## Thoc2l – THO complex subunit 2 in Mus musculus

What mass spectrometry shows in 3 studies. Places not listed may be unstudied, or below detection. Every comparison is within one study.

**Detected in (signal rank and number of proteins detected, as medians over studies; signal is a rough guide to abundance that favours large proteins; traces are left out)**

* thymus; no. 2300 of 8000 (1 study)
* kidney tubules; no. 2900 of 6600 (1 study)

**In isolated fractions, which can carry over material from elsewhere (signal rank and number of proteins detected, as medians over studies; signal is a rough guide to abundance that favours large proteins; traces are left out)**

* pachytene/diplotene/diakinesis spermatocytes, chromatin; no. 490 of 2000 (1 study)